Toxoplasma gondii TGGT1_265360 (HotDog ACOT-type domain-containing protein)

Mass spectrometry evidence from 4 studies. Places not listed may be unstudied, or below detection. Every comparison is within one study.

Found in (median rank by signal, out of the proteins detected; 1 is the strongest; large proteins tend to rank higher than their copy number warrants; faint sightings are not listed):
• tachyzoites: #2700 of 4800 (2 studies, 2400 to 3000)

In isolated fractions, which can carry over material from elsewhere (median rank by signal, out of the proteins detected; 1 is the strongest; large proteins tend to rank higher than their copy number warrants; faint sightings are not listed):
• tachyzoites, cytoskeleton: #280 of 980 (1 study)

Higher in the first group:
• Toxoplasma gondii tachyzoites (RH dKU80 background) complemented with TgPRO, grown in human fibroblasts and isolated; 1% oxygen vs 21% oxygen, in parasites with wild-type TgPRO: 1.6-fold (n=3)
• Toxoplasma gondii tachyzoites (RH dKU80 background) complemented with TgPRO, grown in human fibroblasts and isolated; 1% oxygen vs 21% oxygen, in parasites with RNA-binding-deficient TgPRO mutant: 1.3-fold (n=3)